**Chlorocebus sabaeus STAT6 – Signal transducer and activator of transcription**

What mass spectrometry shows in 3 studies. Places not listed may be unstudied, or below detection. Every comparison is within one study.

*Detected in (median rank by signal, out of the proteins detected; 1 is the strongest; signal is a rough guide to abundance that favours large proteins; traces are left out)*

* Vero E6 cells (Chlorocebus sabaeus with Severe acute respiratory syndrome coronavirus 2); #3000 of 5300 (2 studies, 2500 to 3600)
* Vero E6 cells; #3400 of 6100 (1 study)
* COS-7 cells; #4400 of 7900 (1 study)